Title: Felis catus CHDH, Choline dehydrogenase

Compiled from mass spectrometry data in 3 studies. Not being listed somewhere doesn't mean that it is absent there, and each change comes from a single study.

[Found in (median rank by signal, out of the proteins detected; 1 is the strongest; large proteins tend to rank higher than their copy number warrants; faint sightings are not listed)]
• renal cortex; rank 320 of 2600 (1 study)
• renal medulla; rank 450 of 2400 (1 study)
• connective tissue; rank 470 of 1800 (1 study)
• oocytes; rank 1000 of 3200 (1 study)
• skeletal muscle; rank 920 of 2100 (1 study)